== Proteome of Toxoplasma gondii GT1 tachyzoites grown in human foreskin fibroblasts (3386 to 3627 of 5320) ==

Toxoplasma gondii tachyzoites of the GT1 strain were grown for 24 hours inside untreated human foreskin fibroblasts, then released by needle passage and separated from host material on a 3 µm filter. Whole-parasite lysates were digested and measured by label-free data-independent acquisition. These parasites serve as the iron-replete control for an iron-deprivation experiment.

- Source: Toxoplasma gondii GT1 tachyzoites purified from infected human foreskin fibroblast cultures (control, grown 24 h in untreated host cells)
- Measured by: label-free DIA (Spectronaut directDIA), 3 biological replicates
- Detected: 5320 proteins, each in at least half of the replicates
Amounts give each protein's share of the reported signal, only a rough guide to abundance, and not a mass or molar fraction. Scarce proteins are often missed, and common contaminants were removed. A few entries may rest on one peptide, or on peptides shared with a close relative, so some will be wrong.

- TGGT1_254540 (CDP-alcohol phosphatidyltransferase superfamily protein) [10 ppm]
- TGGT1_216140 (tetratricopeptide repeat-containing protein) [10 ppm]
- TGGT1_283590B (NLI interacting factor family phosphatase) [10 ppm]
- TGGT1_243430 (OTU family cysteine protease) [10 ppm]
- TGGT1_204320 (hypothetical protein) [10 ppm]
- TGGT1_223490 (hypothetical protein) [10 ppm]
- TGGT1_273445 (sufB/sufD domain-containing protein) [10 ppm]
- TGGT1_291120 (trafficking protein mon1 subfamily protein) [10 ppm]
- TGGT1_243290 (hypothetical protein) [10 ppm]
- TGGT1_247540 (ATP-binding cassette G family transporter ABCG107) [10 ppm]
- TGGT1_263800 (hypothetical protein) [10 ppm]
- TGGT1_321630 (RNA recognition motif-containing protein) [10 ppm]
- TGGT1_312700 (hypothetical protein) [10 ppm]
- TGGT1_233490 (hypothetical protein) [10 ppm]
- TGGT1_299200 (putative Bet3 transport protein) [10 ppm]
- TGGT1_295380 (hypothetical protein) [10 ppm]
- TGGT1_225710 (putative mitochondrial inner membrane translocase subunit TIM17) [10 ppm]
- TGGT1_281990 (Nicotinamidase) [10 ppm]
- TGGT1_211230 (putative eukaryotic initiation factor-2B, alpha subunit) [10 ppm]
- TGGT1_250680 (TBC domain-containing kinase (incomplete catalytic triad)) [10 ppm]
- TGGT1_232780 (hypothetical protein) [10 ppm]
- TGGT1_255895 (hypothetical protein) [10 ppm]
- TGGT1_270060 (hypothetical protein) [10 ppm]
- TGGT1_228710 (hypothetical protein) [10 ppm]
- TGGT1_273640 (hypothetical protein) [10 ppm]
- TGGT1_306590 (hypothetical protein) [10 ppm]
- TGGT1_208200 (PHD-finger domain-containing protein) [10 ppm]
- TGGT1_231100 (hypothetical protein) [10 ppm]
- TGGT1_209945 (hypothetical protein) [10 ppm]
- TGGT1_203290 (hypothetical protein) [10 ppm]
- TGGT1_270900 (ATPase, AAA family protein) [10 ppm]
- TGGT1_260380 (hypothetical protein) [10 ppm]
- TGGT1_295760 (calcium-dependent protein kinase CDPK4A) [10 ppm]
- TGGT1_245550 (hypothetical protein) [10 ppm]
- TGGT1_254930 (hypothetical protein) [10 ppm]
- TGGT1_295050 (tRNA ligase class II core domain (G, H, P, S and T) domain-containing protein) [10 ppm]
- TGGT1_248800 (hypothetical protein) [10 ppm]
- TGGT1_260790 (RAP domain-containing protein) [10 ppm]
- TGGT1_218560 (acetyl-coA carboxylase ACC2) [10 ppm]
- TGGT1_244500 (Tubulin-tyrosine ligase family protein) [10 ppm]
- TGGT1_294890 (hypothetical protein) [10 ppm]
- TGGT1_250040 (hypothetical protein) [10 ppm]
- TGGT1_248510 (hypothetical protein) [10 ppm]
- TGGT1_310280 (Phosphoethanolamine-cytidyltransferase) [10 ppm]
- TGGT1_206300 (hypothetical protein) [10 ppm]
- TGGT1_209240 (RNA methyltransferase) [10 ppm]
- TGGT1_300110 (hypothetical protein) [9.9 ppm]
- TGGT1_310410 (WD domain, G-beta repeat-containing protein) [9.9 ppm]
- TGGT1_236250 (regulator of chromosome condensation (RCC1) repeat-containing protein) [9.9 ppm]
- TGGT1_244130 (hypothetical protein) [9.9 ppm]
- TGGT1_278730 (putative guanine nucleotide-binding protein) [9.9 ppm]
- TGGT1_272155 (hypothetical protein) [9.9 ppm]
- TGGT1_273550 (hypothetical protein) [9.9 ppm]
- TGGT1_313340 (hypothetical protein) [9.8 ppm]
- TGGT1_230230 (hypothetical protein) [9.8 ppm]
- TGGT1_265990 (hypothetical protein) [9.8 ppm]
- TGGT1_262990 (hypothetical protein) [9.7 ppm]
- TGGT1_315310 (hypothetical protein) [9.7 ppm]
- TGGT1_248660 (hypothetical protein) [9.7 ppm]
- TGGT1_308070 (hypothetical protein) [9.7 ppm]
- TGGT1_201200 (zinc finger (CCCH type) motif-containing protein) [9.7 ppm]
- TGGT1_294970 (hypothetical protein) [9.7 ppm]
- TGGT1_276970 (hypothetical protein) [9.7 ppm]
- TGGT1_212960A (hypothetical protein) [9.7 ppm]
- TGGT1_218810 (histidyl-tRNA synthetase) [9.7 ppm]
- TGGT1_216630 (putative trigger factor protein) [9.6 ppm]
- TGGT1_229340 (hypothetical protein) [9.6 ppm]
- TGGT1_271460 (putative protein c14orf29) [9.6 ppm]
- TGGT1_294050 (hypothetical protein) [9.6 ppm]
- TGGT1_312650 (hypothetical protein) [9.6 ppm]
- TGGT1_271178 (hypothetical protein) [9.6 ppm]
- TGGT1_261720 (metal cation transporter, ZIP family protein) [9.5 ppm]
- TGGT1_233838 (PET112 family, C terminal region domain-containing protein) [9.5 ppm]
- TGGT1_232650 (hypothetical protein) [9.5 ppm]
- TGGT1_219120 (zinc finger (CCCH type) motif-containing protein) [9.5 ppm]
- TGGT1_300040 (ubiquitin-conjugating enzyme subfamily protein) [9.5 ppm]
- TGGT1_216540 (dolichyl-phosphate beta-glucosyltransferase) [9.5 ppm]
- TGGT1_208842 (DEAD/DEAH box helicase domain-containing protein) [9.5 ppm]
- TGGT1_305060 (CAP-Gly domain-containing protein) [9.5 ppm]
- TGGT1_309780 (hypothetical protein) [9.5 ppm]
- TGGT1_246520 (hypothetical protein) [9.4 ppm]
- TGGT1_271390 (hypothetical protein) [9.4 ppm]
- TGGT1_257020 (hypothetical protein) [9.4 ppm]
- TGGT1_255930 (hypothetical protein) [9.4 ppm]
- TGGT1_242090 (zinc finger (CCCH type) motif-containing protein) [9.3 ppm]
- TGGT1_267720 (transporter, cation channel family protein) [9.3 ppm]
- TGGT1_215490 (transporter, major facilitator family protein) [9.3 ppm]
- TGGT1_235478 (pantothenate kinase) [9.3 ppm]
- TGGT1_315170 (O-phosphoseryl-tRNA(Sec) selenium transferase) [9.3 ppm]
- TGGT1_276220 (hypothetical protein) [9.3 ppm]
- TGGT1_246670 (hypothetical protein) [9.3 ppm]
- TGGT1_271250 (hypothetical protein) [9.3 ppm]
- TGGT1_288330 (putative histone lysine methyltransferase, SET) [9.3 ppm]
- TGGT1_313570 (regulator of chromosome condensation (RCC1) repeat-containing protein) [9.3 ppm]
- TGGT1_229500 (hypothetical protein) [9.3 ppm]
- TGGT1_221410 (actin-like protein ALP4) [9.2 ppm]
- TGGT1_309400 (RecF/RecN/SMC N terminal domain-containing protein) [9.2 ppm]
- TGGT1_212140 (hypothetical protein) [9.2 ppm]
- TGGT1_227350 (hypothetical protein) [9.2 ppm]
- TGGT1_252880A (hypothetical protein) [9.2 ppm]
- TGGT1_221910 (AN1 family Zinc finger domain-containing protein) [9.2 ppm]
- TGGT1_210750 (Ferredoxin-fold anticodon binding domain-containing protein) [9.2 ppm]
- TGGT1_293330 (hypothetical protein) [9.1 ppm]
- TGGT1_305140 (phospholipase, patatin family protein) [9.1 ppm]
- TGGT1_295690 (ubiquinone/menaquinone biosynthesis methyltransferase subfamily protein) [9.1 ppm]
- TGGT1_235880 (brain protein 44 family protein) [9.1 ppm]
- TGGT1_239250 (putative diacylglycerol kinase) [9.1 ppm]
- TGGT1_240740 (Sec1 family protein) [9.1 ppm]
- TGGT1_316600 (hypothetical protein) [9 ppm]
- TGGT1_226240 (putative bud site selection protein) [9 ppm]
- TGGT1_243280B (Met-10+ like-protein) [9 ppm]
- TGGT1_223630 (hypothetical protein) [9 ppm]
- TGGT1_281430 (putative protein kinase) [9 ppm]
- TGGT1_262610 (hypothetical protein) [9 ppm]
- TGGT1_258490 (hypothetical protein) [9 ppm]
- TGGT1_287040 (hypothetical protein) [9 ppm]
- TGGT1_268880 (hypothetical protein) [8.9 ppm]
- TGGT1_258710 (T-complex protein 10 domain-containing protein) [8.9 ppm]
- TGGT1_215360 (hypothetical protein) [8.9 ppm]
- TGGT1_214850 (putative 1-deoxy-D-xylulose 5-phosphate reductoisomerase) [8.9 ppm]
- TGGT1_238410 (hypothetical protein) [8.9 ppm]
- TGGT1_209090 (proteasome maturation factor ump1 protein) [8.9 ppm]
- TGGT1_285272 (hypothetical protein) [8.9 ppm]
- TGGT1_259090 (ubiquitin-conjugating enzyme subfamily protein) [8.9 ppm]
- TGGT1_312310 (ATPase, AAA family protein) [8.9 ppm]
- TGGT1_226040 (EF hand domain-containing protein) [8.9 ppm]
- TGGT1_270910 (acyltransferase domain-containing protein) [8.9 ppm]
- TGGT1_311000 (hypothetical protein) [8.9 ppm]
- TGGT1_225480 (hypothetical protein) [8.8 ppm]
- TGGT1_217870 (DHHC zinc finger domain-containing protein) [8.8 ppm]
- TGGT1_271420 (porphobilinogen deaminase) [8.8 ppm]
- TGGT1_242415 (histone lysine-specific demethylase) [8.8 ppm]
- TGGT1_226870B (tubulin gamma chain) [8.8 ppm]
- TGGT1_278130 (hypothetical protein) [8.8 ppm]
- TGGT1_216870 (DNA excision repair helicase) [8.8 ppm]
- TGGT1_308590 (Mov34/MPN/PAD-1 family protein) [8.8 ppm]
- TGGT1_263085 (hypothetical protein) [8.8 ppm]
- TGGT1_257640 (hypothetical protein) [8.8 ppm]
- TGGT1_255740 (hypothetical protein) [8.8 ppm]
- TGGT1_236030 (hypothetical protein) [8.8 ppm]
- TGGT1_245620 (ribosomal-ubiquitin protein RPS27A) [8.8 ppm]
- TGGT1_263610 (hypothetical protein) [8.8 ppm]
- TGGT1_208550 (hypothetical protein) [8.8 ppm]
- TGGT1_209130 (regulator of chromosome condensation (RCC1) repeat-containing protein) [8.8 ppm]
- TGGT1_221350 (Ctr copper transporter family protein) [8.8 ppm]
- TGGT1_257080 (3'5'-cyclic nucleotide phosphodiesterase domain-containing protein) [8.8 ppm]
- TGGT1_232430 (hypothetical protein) [8.8 ppm]
- TGGT1_234640 (hypothetical protein) [8.7 ppm]
- TGGT1_253570 (hypothetical protein) [8.7 ppm]
- TGGT1_310100 (mannosyltransferase (pig-m) protein) [8.7 ppm]
- TGGT1_257110 (hypothetical protein) [8.7 ppm]
- TGGT1_253060 (WD domain, G-beta repeat-containing protein) [8.7 ppm]
- TGGT1_295630 (hypothetical protein) [8.7 ppm]
- TGGT1_248640 (regulator of chromosome condensation (RCC1) repeat-containing protein) [8.7 ppm]
- TGGT1_230030 (WD domain, G-beta repeat-containing protein) [8.7 ppm]
- TGGT1_214870 (ribosomal protein L9, N-terminal domain-containing protein) [8.7 ppm]
- TGGT1_313300 (YL1 nuclear protein C-terminal domain-containing protein) [8.6 ppm]
- TGGT1_207910 (putative manganese resistance 1 protein) [8.6 ppm]
- TGGT1_217400 (hypothetical protein) [8.6 ppm]
- TGGT1_268210 (AGC kinase) [8.6 ppm]
- TGGT1_216740A (riboflavin kinase) [8.6 ppm]
- TGGT1_261660 (hypothetical protein) [8.6 ppm]
- TGGT1_205120 (hypothetical protein) [8.6 ppm]
- TGGT1_253860 (Tyrosine kinase-like (TKL) protein) [8.6 ppm]
- TGGT1_238130 (hypothetical protein) [8.6 ppm]
- TGGT1_203940 (ABC1 protein) [8.6 ppm]
- TGGT1_260990 (hypothetical protein) [8.6 ppm]
- TGGT1_255910 (putative PfMNL-2 CISD1 family iron-sulfur protein) [8.6 ppm]
- TGGT1_297140 (putative U6 snRNA-associated sm family protein Lsm2) [8.5 ppm]
- TGGT1_259650 (hypothetical protein) [8.5 ppm]
- TGGT1_300350 (cysteine desulfurase/selenocysteine lyase family PLP dependent transferase superfamily protein) [8.5 ppm]
- TGGT1_275470 (dense granule protein GRA15) [8.5 ppm]
- TGGT1_266730 (leucyl-tRNA synthetase (LeuRS2)) [8.5 ppm]
- TGGT1_224520 (alveolin domain containing intermediate filament IMC8) [8.5 ppm]
- TGGT1_305640 (metallo-beta-lactamase domain-containing protein) [8.5 ppm]
- TGGT1_211400 (DEAD/DEAH box helicase domain-containing protein) [8.5 ppm]
- TGGT1_210300 (hypothetical protein) [8.5 ppm]
- TGGT1_205000 (phosphoglycerate mutase family protein) [8.5 ppm]
- TGGT1_228670 (hypothetical protein) [8.5 ppm]
- TGGT1_268980 (hypothetical protein) [8.5 ppm]
- TGGT1_294960 (hypothetical protein) [8.5 ppm]
- TGGT1_280760 (RUB1 conjugating enzyme) [8.4 ppm]
- TGGT1_229260 (hypothetical protein) [8.4 ppm]
- TGGT1_214950 (hypothetical protein) [8.4 ppm]
- TGGT1_230070 (BolA family protein) [8.4 ppm]
- TGGT1_227020 (histone deacetylase SIR2) [8.4 ppm]
- TGGT1_280390 (HEAT repeat-containing protein) [8.4 ppm]
- TGGT1_220920 (hypothetical protein) [8.4 ppm]
- TGGT1_312670 (hypothetical protein) [8.4 ppm]
- TGGT1_256780 (hypothetical protein) [8.3 ppm]
- TGGT1_202410 (hypothetical protein) [8.3 ppm]
- TGGT1_261980 (gorasp2-prov protein) [8.3 ppm]
- TGGT1_238110 (replication factor a protein 3 protein) [8.3 ppm]
- TGGT1_211890 (RAP domain-containing protein) [8.3 ppm]
- TGGT1_214560 (hypothetical protein) [8.3 ppm]
- TGGT1_203960 (hypothetical protein) [8.3 ppm]
- TGGT1_209970 (Spc97 / Spc98 family protein) [8.3 ppm]
- TGGT1_267530 (hypothetical protein) [8.3 ppm]
- TGGT1_277090 (carrier superfamily protein) [8.3 ppm]
- TGGT1_228250 (elongation factor Tu GTP binding domain-containing protein) [8.3 ppm]
- TGGT1_246530 (phospholipase D active site domain-containing protein) [8.3 ppm]
- TGGT1_264820 [8.3 ppm]
- TGGT1_227660 (putative DNA methyltransferase 2) [8.3 ppm]
- TGGT1_272460 (hypothetical protein) [8.3 ppm]
- TGGT1_233245 (hypothetical protein) [8.3 ppm]
- TGGT1_243790 (SAG-related sequence SRS33) [8.2 ppm]
- TGGT1_205690 (hypothetical protein) [8.2 ppm]
- TGGT1_243760 (hypothetical protein) [8.2 ppm]
- TGGT1_202250 (hypothetical protein) [8.2 ppm]
- TGGT1_257500 (hypothetical protein) [8.2 ppm]
- TGGT1_411040 (putative IgA-specific serine endopeptidase) [8.2 ppm]
- TGGT1_203860 (hypothetical protein) [8.1 ppm]
- TGGT1_262950 (hypothetical protein) [8.1 ppm]
- TGGT1_225555 (hypothetical protein) [8.1 ppm]
- TGGT1_221590 (dual specificity phosphatase, catalytic domain-containing protein) [8.1 ppm]
- TGGT1_251600 (putative IMP4 family U3 small nucleolar ribonucleoprotein (snoRNP)) [8.1 ppm]
- TGGT1_263860 (hypothetical protein) [8.1 ppm]
- TGGT1_210408 (HMG (high mobility group) box domain-containing protein) [8.1 ppm]
- TGGT1_312300 (Sec7 domain-containing protein) [8.1 ppm]
- TGGT1_245660 (hypothetical protein) [8.1 ppm]
- TGGT1_281450 (putative cell-cycle-associated protein kinase) [8.1 ppm]
- TGGT1_275980 (coenzyme q (ubiquinone) biosynthesis protein coq4 protein) [8.1 ppm]
- TGGT1_411350 (rhoptry kinase family (incomplete catalytic triad) protein) [8.1 ppm]
- TGGT1_286510 (hypothetical protein) [8 ppm]
- TGGT1_288990 (hypothetical protein) [8 ppm]
- TGGT1_237530 (hypothetical protein) [8 ppm]
- TGGT1_239690 (hypothetical protein) [8 ppm]
- TGGT1_202420 (hypothetical protein) [8 ppm]
- TGGT1_250060 (DNA-directed RNA polymerase I RPA12) [8 ppm]
- TGGT1_262480 (putative dynein light chain roadblock-type 2) [8 ppm]
- TGGT1_240540 (hypothetical protein) [8 ppm]
- TGGT1_282220 (AP2 domain transcription factor AP2VIIa-9) [7.9 ppm]
- TGGT1_221850 (putative prohibitin family protein) [7.9 ppm]
- TGGT1_231220 (hypothetical protein) [7.9 ppm]
- TGGT1_226940 (ubiquitin carboxyl-terminal hydrolase) [7.9 ppm]
- TGGT1_253420 (PQ loop repeat-containing protein) [7.9 ppm]
- TGGT1_260850 (putative mitochondrial import inner membrane translocase subunit TIM10) [7.9 ppm]
- TGGT1_204540 (DUF367 domain-containing protein) [7.9 ppm]
- TGGT1_203160 (hypothetical protein) [7.9 ppm]
- TGGT1_310610 (hypothetical protein) [7.9 ppm]
- TGGT1_228010 (hypothetical protein) [7.9 ppm]
- TGGT1_307610 (putative elongation factor TS) [7.8 ppm]